Title: Cricetulus griseus Cpt2, Carnitine O-palmitoyltransferase 2, mitochondrial

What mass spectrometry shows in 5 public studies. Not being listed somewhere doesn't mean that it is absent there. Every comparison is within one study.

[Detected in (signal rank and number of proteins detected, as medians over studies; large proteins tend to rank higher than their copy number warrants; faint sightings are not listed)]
* CHO-K1GS cells [rank 570 of 4700 (1 study)]
* CHO-K1 cells [rank 660 of 4400 (3 studies, 640 to 1300)]
* V79 cells [rank 800 of 2200 (1 study)]
* CHO cells [rank 730 of 1100 (1 study)]

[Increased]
* CHO DP-12 cells in fed-batch suspension culture, day 6; concentrated feed (hyperosmolality) vs control medium addition, day 6: 1.5× (n=4)